# LMXM_14_0650 (Elongation of fatty acids protein), Leishmania mexicana [E9APR0]

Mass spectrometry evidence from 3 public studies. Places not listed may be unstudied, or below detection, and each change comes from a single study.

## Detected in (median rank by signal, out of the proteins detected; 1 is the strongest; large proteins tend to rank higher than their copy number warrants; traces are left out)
- cultured cells [#340 of 500 (1 study)]

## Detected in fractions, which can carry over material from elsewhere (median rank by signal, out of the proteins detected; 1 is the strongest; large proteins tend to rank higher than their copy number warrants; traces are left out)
- metacyclic promastigotes, flagella (Leishmania amazonensis with Leishmania mexicana with Leishmania infantum) [#1300 of 9100 (1 study)]

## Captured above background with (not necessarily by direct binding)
- probe 3 pull-down vs DMSO no-probe control, in live Leishmania mexicana promastigotes, streptavidin pull-down after click-chemistry labelling: 2.2-fold (n=2)